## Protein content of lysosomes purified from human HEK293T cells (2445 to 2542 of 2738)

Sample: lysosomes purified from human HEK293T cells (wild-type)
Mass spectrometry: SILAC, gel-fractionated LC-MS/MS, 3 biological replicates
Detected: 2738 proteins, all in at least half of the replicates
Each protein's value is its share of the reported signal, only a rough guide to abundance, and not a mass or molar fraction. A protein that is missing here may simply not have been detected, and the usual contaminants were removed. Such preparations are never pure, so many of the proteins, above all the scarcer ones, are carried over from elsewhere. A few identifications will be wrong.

{"gene": "CSTF3", "protein_name": "Cleavage stimulation factor subunit 3", "amount (ppm)": 5.2, "seen_in": "2/3", "annotated_in": "nucleus"}
{"gene": "RHBDD2", "protein_name": "Rhomboid domain-containing protein 2", "amount (ppm)": 5.2, "seen_in": "3/3", "annotated_in": "Golgi"}
{"gene": "PBXIP1", "protein_name": "Pre-B-cell leukemia transcription factor-interacting protein 1", "amount (ppm)": 5.1, "seen_in": "3/3", "annotated_in": "cytoplasm and cytoskeleton"}
{"gene": "ABCF3", "protein_name": "ATP-binding cassette sub-family F member 3", "amount (ppm)": 5.1, "seen_in": "2/3", "annotated_in": ""}
{"gene": "RETREG3", "protein_name": "Reticulophagy regulator 3", "amount (ppm)": 5.1, "seen_in": "3/3", "annotated_in": "endoplasmic reticulum"}
{"gene": "XPNPEP3", "protein_name": "Xaa-Pro aminopeptidase 3", "amount (ppm)": 5.1, "seen_in": "2/3", "annotated_in": "mitochondrion and cytoplasm"}
{"gene": "CLIP1", "protein_name": "CAP-Gly domain-containing linker protein 1", "amount (ppm)": 5.1, "seen_in": "2/3", "annotated_in": "cytoplasm and cytoskeleton"}
{"gene": "FAM120B", "protein_name": "Constitutive coactivator of peroxisome proliferator-activated receptor gamma", "amount (ppm)": 5, "seen_in": "3/3", "annotated_in": "nucleus"}
{"gene": "FARP2", "protein_name": "FERM, ARHGEF and pleckstrin domain-containing protein 2", "amount (ppm)": 5, "seen_in": "3/3", "annotated_in": ""}
{"gene": "TTK", "protein_name": "Dual specificity protein kinase TTK", "amount (ppm)": 5, "seen_in": "2/3", "annotated_in": ""}
{"gene": "ZDHHC17", "protein_name": "Palmitoyltransferase ZDHHC17", "amount (ppm)": 5, "seen_in": "3/3", "annotated_in": "Golgi and cytoplasmic vesicle membrane"}
{"gene": "NOP56", "protein_name": "Nucleolar protein 56", "amount (ppm)": 5, "seen_in": "2/3", "annotated_in": "nucleus and nucleolus"}
{"gene": "ITSN2", "protein_name": "Intersectin-2", "amount (ppm)": 5, "seen_in": "3/3", "annotated_in": "cytoplasm"}
{"gene": "GPRIN1", "protein_name": "G protein-regulated inducer of neurite outgrowth 1", "amount (ppm)": 5, "seen_in": "3/3", "annotated_in": "cell membrane and cell projection"}
{"gene": "TBCD", "protein_name": "Tubulin-specific chaperone D", "amount (ppm)": 5, "seen_in": "2/3", "annotated_in": "cell junction and tight junction"}
{"gene": "DIAPH1", "protein_name": "Protein diaphanous homolog 1", "amount (ppm)": 5, "seen_in": "3/3", "annotated_in": "cell membrane and cell projection"}
{"gene": "LAMA5", "protein_name": "Laminin subunit alpha-5", "amount (ppm)": 5, "seen_in": "3/3", "annotated_in": "secreted and extracellular space"}
{"gene": "PACSIN2", "protein_name": "Protein kinase C and casein kinase substrate in neurons protein 2", "amount (ppm)": 4.9, "seen_in": "3/3", "annotated_in": "cytoplasm and cytoskeleton"}
{"gene": "SYT7", "protein_name": "Synaptotagmin-7", "amount (ppm)": 4.9, "seen_in": "2/3", "annotated_in": "cell membrane and presynaptic cell membrane"}
{"gene": "ITPR2", "protein_name": "Inositol 1,4,5-trisphosphate-gated calcium channel ITPR2", "amount (ppm)": 4.9, "seen_in": "3/3", "annotated_in": "endoplasmic reticulum and cytoplasmic vesicle"}
{"gene": "GRN", "protein_name": "Progranulin", "amount (ppm)": 4.9, "seen_in": "2/3", "annotated_in": "secreted and lysosome"}
{"gene": "PIK3C2A", "protein_name": "Phosphatidylinositol 4-phosphate 3-kinase C2 domain-containing subunit alpha", "amount (ppm)": 4.9, "seen_in": "3/3", "annotated_in": "cell membrane and cytoplasmic vesicle"}
{"gene": "SDK2", "protein_name": "Protein sidekick-2", "amount (ppm)": 4.9, "seen_in": "3/3", "annotated_in": "cell membrane and synapse"}
{"gene": "RNF19A", "protein_name": "E3 ubiquitin-protein ligase RNF19A", "amount (ppm)": 4.9, "seen_in": "3/3", "annotated_in": "membrane and cytoplasm"}
{"gene": "GPD2", "protein_name": "Glycerol-3-phosphate dehydrogenase, mitochondrial", "amount (ppm)": 4.9, "seen_in": "3/3", "annotated_in": "mitochondrion"}
{"gene": "MIA2", "protein_name": "Melanoma inhibitory activity protein 2", "amount (ppm)": 4.9, "seen_in": "2/3", "annotated_in": "endoplasmic reticulum"}
{"gene": "TRIP11", "protein_name": "Thyroid receptor-interacting protein 11", "amount (ppm)": 4.9, "seen_in": "3/3", "annotated_in": "Golgi and cytoplasm"}
{"gene": "UPF1", "protein_name": "Regulator of nonsense transcripts 1", "amount (ppm)": 4.9, "seen_in": "3/3", "annotated_in": "cytoplasm and p-body"}
{"gene": "ANKFY1", "protein_name": "Rabankyrin-5", "amount (ppm)": 4.8, "seen_in": "3/3", "annotated_in": "cytoplasm and endosome membrane"}
{"gene": "KPNA1", "protein_name": "Importin subunit alpha-5", "amount (ppm)": 4.8, "seen_in": "3/3", "annotated_in": "cytoplasm and nucleus"}
{"gene": "MON2", "protein_name": "Protein MON2 homolog", "amount (ppm)": 4.8, "seen_in": "3/3", "annotated_in": "early endosome membrane"}
{"gene": "LYST", "protein_name": "Lysosomal-trafficking regulator", "amount (ppm)": 4.8, "seen_in": "2/3", "annotated_in": "cytoplasm"}
{"gene": "SLC5A6", "protein_name": "Sodium-dependent multivitamin transporter", "amount (ppm)": 4.7, "seen_in": "3/3", "annotated_in": "cell membrane and apical cell membrane"}
{"gene": "MAP3K7", "protein_name": "Mitogen-activated protein kinase kinase kinase 7", "amount (ppm)": 4.7, "seen_in": "3/3", "annotated_in": "cytoplasm and cell membrane"}
{"gene": "PBRM1", "protein_name": "Protein polybromo-1", "amount (ppm)": 4.7, "seen_in": "2/3", "annotated_in": "nucleus"}
{"gene": "ADCY3", "protein_name": "Adenylate cyclase type 3", "amount (ppm)": 4.7, "seen_in": "3/3", "annotated_in": "cell membrane and cytoplasm"}
{"gene": "HERC2", "protein_name": "E3 ubiquitin-protein ligase HERC2", "amount (ppm)": 4.7, "seen_in": "3/3", "annotated_in": "cytoplasm and cytoskeleton"}
{"gene": "WBP1L", "protein_name": "WW domain binding protein 1-like", "amount (ppm)": 4.7, "seen_in": "3/3", "annotated_in": "membrane"}
{"gene": "HOOK3", "protein_name": "Protein Hook homolog 3", "amount (ppm)": 4.7, "seen_in": "2/3", "annotated_in": "cytoplasm and cytoskeleton"}
{"gene": "HTT", "protein_name": "Huntingtin", "amount (ppm)": 4.7, "seen_in": "3/3", "annotated_in": "cytoplasm and nucleus"}
{"gene": "METTL15", "protein_name": "12S rRNA N(4)-cytidine methyltransferase METTL15", "amount (ppm)": 4.7, "seen_in": "3/3", "annotated_in": "mitochondrion"}
{"gene": "KIF11", "protein_name": "Kinesin-like protein KIF11", "amount (ppm)": 4.6, "seen_in": "3/3", "annotated_in": "cytoplasm and cytoskeleton"}
{"gene": "SF3B1", "protein_name": "Splicing factor 3B subunit 1", "amount (ppm)": 4.6, "seen_in": "2/3", "annotated_in": "nucleus"}
{"gene": "CCDC88A", "protein_name": "Girdin", "amount (ppm)": 4.6, "seen_in": "3/3", "annotated_in": "cell membrane and cytoplasm"}
{"gene": "ATP9B", "protein_name": "Probable phospholipid-transporting ATPase IIB", "amount (ppm)": 4.6, "seen_in": "2/3", "annotated_in": "Golgi"}
{"gene": "ADD1", "protein_name": "Alpha-adducin", "amount (ppm)": 4.6, "seen_in": "2/3", "annotated_in": "cytoplasm and cytoskeleton"}
{"gene": "GLE1", "protein_name": "mRNA export factor GLE1", "amount (ppm)": 4.6, "seen_in": "2/3", "annotated_in": "nucleus and cytoplasm"}
{"gene": "NUP42", "protein_name": "Nucleoporin NUP42", "amount (ppm)": 4.6, "seen_in": "2/3", "annotated_in": "nucleus and nuclear pore complex"}
{"gene": "LIX1L", "protein_name": "LIX1-like protein", "amount (ppm)": 4.6, "seen_in": "2/3", "annotated_in": ""}
{"gene": "NUP153", "protein_name": "Nuclear pore complex protein Nup153", "amount (ppm)": 4.6, "seen_in": "3/3", "annotated_in": "nucleus and nuclear pore complex"}
{"gene": "PTPRG", "protein_name": "Receptor-type tyrosine-protein phosphatase gamma", "amount (ppm)": 4.6, "seen_in": "3/3", "annotated_in": "membrane"}
{"gene": "CREB1", "protein_name": "Cyclic AMP-responsive element-binding protein 1", "amount (ppm)": 4.6, "seen_in": "2/3", "annotated_in": "nucleus"}
{"gene": "LRRFIP1", "protein_name": "Leucine-rich repeat flightless-interacting protein 1", "amount (ppm)": 4.5, "seen_in": "2/3", "annotated_in": "nucleus and cytoplasm"}
{"gene": "SLC1A1", "protein_name": "Excitatory amino acid transporter 3", "amount (ppm)": 4.5, "seen_in": "2/3", "annotated_in": "cell membrane and apical cell membrane"}
{"gene": "SNRPD2", "protein_name": "Small nuclear ribonucleoprotein Sm D2", "amount (ppm)": 4.5, "seen_in": "2/3", "annotated_in": "cytoplasm and cytosol"}
{"gene": "ARHGAP39", "protein_name": "Rho GTPase-activating protein 39", "amount (ppm)": 4.5, "seen_in": "3/3", "annotated_in": "nucleus"}
{"gene": "PRKCI", "protein_name": "Protein kinase C iota type", "amount (ppm)": 4.5, "seen_in": "2/3", "annotated_in": "cytoplasm and membrane"}
{"gene": "SRRM2", "protein_name": "Serine/arginine repetitive matrix protein 2", "amount (ppm)": 4.5, "seen_in": "3/3", "annotated_in": "nucleus"}
{"gene": "PAK4", "protein_name": "Serine/threonine-protein kinase PAK 4", "amount (ppm)": 4.5, "seen_in": "3/3", "annotated_in": "cytoplasm"}
{"gene": "UBAC2", "protein_name": "Ubiquitin-associated domain-containing protein 2", "amount (ppm)": 4.5, "seen_in": "3/3", "annotated_in": "endoplasmic reticulum"}
{"gene": "CDC42EP1", "protein_name": "Cdc42 effector protein 1", "amount (ppm)": 4.4, "seen_in": "2/3", "annotated_in": "endomembrane system and cytoplasm"}
{"gene": "CNTNAP2", "protein_name": "Contactin-associated protein-like 2", "amount (ppm)": 4.4, "seen_in": "3/3", "annotated_in": "membrane and cell projection"}
{"gene": "TSNAX", "protein_name": "Translin-associated protein X", "amount (ppm)": 4.4, "seen_in": "2/3", "annotated_in": "cytoplasm and perinuclear region"}
{"gene": "MTREX", "protein_name": "Exosome RNA helicase MTR4", "amount (ppm)": 4.4, "seen_in": "2/3", "annotated_in": "nucleus and nucleoplasm"}
{"gene": "PRPF40A", "protein_name": "Pre-mRNA-processing factor 40 homolog A", "amount (ppm)": 4.4, "seen_in": "2/3", "annotated_in": "nucleus"}
{"gene": "LRATD2", "protein_name": "Protein LRATD2", "amount (ppm)": 4.3, "seen_in": "2/3", "annotated_in": ""}
{"gene": "COL4A2", "protein_name": "Collagen alpha-2(IV) chain", "amount (ppm)": 4.3, "seen_in": "3/3", "annotated_in": "secreted and extracellular space"}
{"gene": "RNPEP", "protein_name": "Aminopeptidase B", "amount (ppm)": 4.3, "seen_in": "3/3", "annotated_in": "secreted"}
{"gene": "CPS1", "protein_name": "Carbamoyl-phosphate synthase [ammonia], mitochondrial", "amount (ppm)": 4.3, "seen_in": "3/3", "annotated_in": "mitochondrion and nucleus"}
{"gene": "TAB1", "protein_name": "TGF-beta-activated kinase 1 and MAP3K7-binding protein 1", "amount (ppm)": 4.3, "seen_in": "2/3", "annotated_in": "cytoplasm and cytosol"}
{"gene": "LRRC1", "protein_name": "Leucine-rich repeat-containing protein 1", "amount (ppm)": 4.3, "seen_in": "3/3", "annotated_in": "cytoplasm and membrane"}
{"gene": "CDC5L", "protein_name": "Cell division cycle 5-like protein", "amount (ppm)": 4.3, "seen_in": "3/3", "annotated_in": "nucleus and cytoplasm"}
{"gene": "PHIP", "protein_name": "PH-interacting protein", "amount (ppm)": 4.3, "seen_in": "2/3", "annotated_in": "nucleus"}
{"gene": "MAN1B1", "protein_name": "Endoplasmic reticulum mannosyl-oligosaccharide 1,2-alpha-mannosidase", "amount (ppm)": 4.2, "seen_in": "3/3", "annotated_in": "endoplasmic reticulum"}
{"gene": "ETFDH", "protein_name": "Electron transfer flavoprotein-ubiquinone oxidoreductase, mitochondrial", "amount (ppm)": 4.2, "seen_in": "3/3", "annotated_in": "mitochondrion"}
{"gene": "DCP1A", "protein_name": "mRNA-decapping enzyme 1A", "amount (ppm)": 4.2, "seen_in": "2/3", "annotated_in": "cytoplasm and p-body"}
{"gene": "KCNQ5", "protein_name": "Potassium voltage-gated channel subfamily KQT member 5", "amount (ppm)": 4.2, "seen_in": "3/3", "annotated_in": "cell membrane"}
{"gene": "IGSF3", "protein_name": "Immunoglobulin superfamily member 3", "amount (ppm)": 4.1, "seen_in": "3/3", "annotated_in": "membrane"}
{"gene": "COG5", "protein_name": "Conserved oligomeric Golgi complex subunit 5", "amount (ppm)": 4.1, "seen_in": "2/3", "annotated_in": "cytoplasm and cytosol"}
{"gene": "BAZ2A", "protein_name": "Bromodomain adjacent to zinc finger domain protein 2A", "amount (ppm)": 4.1, "seen_in": "3/3", "annotated_in": "nucleus and nucleolus"}
{"gene": "KIAA1549", "protein_name": "UPF0606 protein KIAA1549", "amount (ppm)": 4.1, "seen_in": "3/3", "annotated_in": "membrane and cell projection"}
{"gene": "ARHGAP5", "protein_name": "Rho GTPase-activating protein 5", "amount (ppm)": 4.1, "seen_in": "3/3", "annotated_in": "cytoplasm and cell membrane"}
{"gene": "DOCK8", "protein_name": "Dedicator of cytokinesis protein 8", "amount (ppm)": 4.1, "seen_in": "2/3", "annotated_in": "cytoplasm and cell membrane"}
{"gene": "UAP1", "protein_name": "UDP-N-acetylhexosamine pyrophosphorylase", "amount (ppm)": 4.1, "seen_in": "2/3", "annotated_in": "cytoplasm and cytosol"}
{"gene": "NEDD4", "protein_name": "E3 ubiquitin-protein ligase NEDD4", "amount (ppm)": 4.1, "seen_in": "3/3", "annotated_in": "cytoplasm and nucleus"}
{"gene": "USP24", "protein_name": "Ubiquitin carboxyl-terminal hydrolase 24", "amount (ppm)": 4, "seen_in": "2/3", "annotated_in": ""}
{"gene": "RABGAP1", "protein_name": "Rab GTPase-activating protein 1", "amount (ppm)": 4, "seen_in": "3/3", "annotated_in": "cytoplasm and cytosol"}
{"gene": "WWP1", "protein_name": "NEDD4-like E3 ubiquitin-protein ligase WWP1", "amount (ppm)": 4, "seen_in": "3/3", "annotated_in": "cytoplasm and cell membrane"}
{"gene": "TBC1D10B", "protein_name": "TBC1 domain family member 10B", "amount (ppm)": 4, "seen_in": "3/3", "annotated_in": "cytoplasm and cell membrane"}
{"gene": "CDCA3", "protein_name": "Cell division cycle-associated protein 3", "amount (ppm)": 4, "seen_in": "2/3", "annotated_in": "cytoplasm and cytosol"}
{"gene": "TNKS1BP1", "protein_name": "182 kDa tankyrase-1-binding protein", "amount (ppm)": 3.9, "seen_in": "3/3", "annotated_in": "nucleus and cytoplasm"}
{"gene": "FLII", "protein_name": "Protein flightless-1 homolog", "amount (ppm)": 3.9, "seen_in": "3/3", "annotated_in": "nucleus and cytoplasm"}
{"gene": "NMD3", "protein_name": "60S ribosomal export protein NMD3", "amount (ppm)": 3.9, "seen_in": "3/3", "annotated_in": "cytoplasm and nucleus"}
{"gene": "CAMLG", "protein_name": "Guided entry of tail-anchored proteins factor CAMLG", "amount (ppm)": 3.9, "seen_in": "2/3", "annotated_in": "endoplasmic reticulum"}
{"gene": "CHD8", "protein_name": "Chromodomain-helicase-DNA-binding protein 8", "amount (ppm)": 3.9, "seen_in": "3/3", "annotated_in": "nucleus"}
{"gene": "GSS", "protein_name": "Glutathione synthetase", "amount (ppm)": 3.9, "seen_in": "2/3", "annotated_in": ""}
{"gene": "NUP62", "protein_name": "Nuclear pore glycoprotein p62", "amount (ppm)": 3.9, "seen_in": "3/3", "annotated_in": "nucleus and nuclear pore complex"}
{"gene": "RPAP3", "protein_name": "RNA polymerase II-associated protein 3", "amount (ppm)": 3.8, "seen_in": "3/3", "annotated_in": ""}